# Cavia porcellus ATP5IF1 (Uncharacterized protein)

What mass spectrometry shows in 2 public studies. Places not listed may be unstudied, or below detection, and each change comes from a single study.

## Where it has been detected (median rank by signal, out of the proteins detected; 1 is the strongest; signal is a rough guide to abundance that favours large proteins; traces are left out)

- choroid  #2400 of 6700 (1 study)
- retina  #2500 of 6600 (1 study)
- sclera  #2800 of 6100 (1 study)

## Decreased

- left ventricle free wall of guinea pig hearts | aortic constriction plus isoproterenol heart failure vs sham control | 1.3-fold (n=4)